**Dmel\CG9775 – RE74585p, Drosophila melanogaster**

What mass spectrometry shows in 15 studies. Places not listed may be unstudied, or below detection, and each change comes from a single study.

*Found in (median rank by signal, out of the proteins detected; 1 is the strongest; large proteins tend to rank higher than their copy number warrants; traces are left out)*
male accessory gland	#400 of 1500 (1 study)
head	#1700 of 5300 (3 studies, 1500 to 2500)
testis	#2600 of 5700 (1 study)
prepupa	#4700 of 6900 (1 study)

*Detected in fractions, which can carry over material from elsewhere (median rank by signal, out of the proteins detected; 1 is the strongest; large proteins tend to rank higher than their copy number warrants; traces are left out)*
Kc167 cells, nucleus	#670 of 3600 (1 study)
L2-4 cells, final pellet	#880 of 3300 (1 study)

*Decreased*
P. entomophila infection (16 h) vs uninfected — dissected guts of adult female Drosophila melanogaster — 1.7× (n=5)
salm knockdown vs wild type — indirect flight muscles of adult Drosophila melanogaster — 2.2× (n=2)
RpS3 heterozygous mutant vs wild type — wing imaginal discs of third-instar larvae of Drosophila melanogaster — 1.5× (n=3)

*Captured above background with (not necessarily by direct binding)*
Vasa-GFP pull-down vs GFP alone — anti-GFP pull-downs from ovaries of transgenic Drosophila melanogaster flies — quantified only in Vasa (n=3)
formaldehyde crosslinked vs non-crosslinked — peptides released from oligo-dT pull-downs of Drosophila S2 cells — quantified only in FA (n=3)
Ctr9L pull-down vs GFP control — anti-FLAG pull-downs from whole adult Drosophila melanogaster flies expressing tagged tPAF subunits vs anti-FLAG pull-downs from whole adult Drosophila melanogaster flies expressing 3xFLAG-3xV5-GFP-NLS — 2.4× (n=5)
SmD3::HA pull-down vs no-tag control — anti-HA pull-downs from wing imaginal discs of third-instar Drosophila melanogaster larvae — 2.3× (n=4)

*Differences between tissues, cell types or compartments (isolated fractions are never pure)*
jump muscle vs flight muscle — Drosophila melanogaster — 1.3× higher (n=2)